== Trmt44, Probable tRNA (uracil-O(2)-)-methyltransferase in Mus musculus [Q9D2Q2] ==

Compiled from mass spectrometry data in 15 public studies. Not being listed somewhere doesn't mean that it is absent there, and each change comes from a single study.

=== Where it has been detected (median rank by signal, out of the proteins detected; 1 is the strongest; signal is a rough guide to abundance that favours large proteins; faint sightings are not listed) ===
• IMG microglial cells  #3200 of 8300 (1 study)
• activated CD4+ T cells  #2900 of 4400 (1 study)
• liver  #4400 of 9200 (2 studies, 2600 to 6300)
• MH22a cells  #3900 of 6300 (1 study)
• lung fibroblasts  #4600 of 7100 (1 study)
• B cells  #5000 of 7500 (1 study)
• blood progenitor cells  #5500 of 8300 (1 study)
• spinal cord macrophages  #5700 of 8400 (1 study)

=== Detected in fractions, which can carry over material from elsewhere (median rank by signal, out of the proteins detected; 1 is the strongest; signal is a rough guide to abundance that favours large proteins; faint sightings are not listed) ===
• brain endothelial cells, extracellular vesicles  #1300 of 4900 (1 study)

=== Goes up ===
• primary B cells from mouse lymph nodes; activated vs naive: 1.8-fold (n=3)
• CD19+ B cells sorted from lymph nodes of adult C57BL/6 mice; LPS and IL-4 (24 h) vs naive: 2.6-fold (n=3)
• C2C12 mouse myotubes; sorafenib vs DMSO: 24-fold (n=3)
• primary CD4+ T cells from mice transduced with an empty vector; CD3/CD28 activation for 48 h vs non-stimulated, empty vector: 1.5-fold (n=4)

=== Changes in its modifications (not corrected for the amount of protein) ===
• S76 phosphorylation (Q9D2Q2): Erk1-knockout, Erk2-null mouse embryonic stem cells expressing analogue-sensitive Erk2 Q103A and inducible cRAF-ErT2; 4OHT induction of cRAF-ErT2 (2 h) vs non-induced, both with DMSO: 2.1-fold higher (n=3)
• S76 phosphorylation (Q9D2Q2): Erk1-knockout, Erk2-null mouse embryonic stem cells expressing analogue-sensitive Erk2 Q103A and inducible cRAF-ErT2; 1-NM-PP1 vs DMSO pretreatment, both with 4OHT induction: 2-fold lower (n=3)
• S76 phosphorylation (Q9D2Q2): hippocampus of adult male C57BL/6N mice; pilocarpine-induced status epilepticus vs mock treatment, both 4 h after, diazepam given to both: 1.6-fold higher (n=4)
• S76 phosphorylation (Q9D2Q2): quiescent primary lung fibroblasts from mice, grown to confluence in culture; 32 °C vs 37 °C, both in 350 mOsm/l medium: 1.4-fold higher (n=2)